ZEAMMB73_Zm00001d030701 (Ribose-5-phosphate isomerase), Zea mays

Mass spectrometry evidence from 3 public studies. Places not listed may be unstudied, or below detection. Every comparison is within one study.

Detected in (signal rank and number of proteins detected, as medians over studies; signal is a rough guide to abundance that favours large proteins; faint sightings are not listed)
leaf | #1200 of 1700 (1 study)
root | #1400 of 2200 (1 study)

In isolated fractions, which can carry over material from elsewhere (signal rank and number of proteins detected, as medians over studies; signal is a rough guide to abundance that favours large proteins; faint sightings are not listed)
root, soluble fraction | #40 of 1100 (1 study)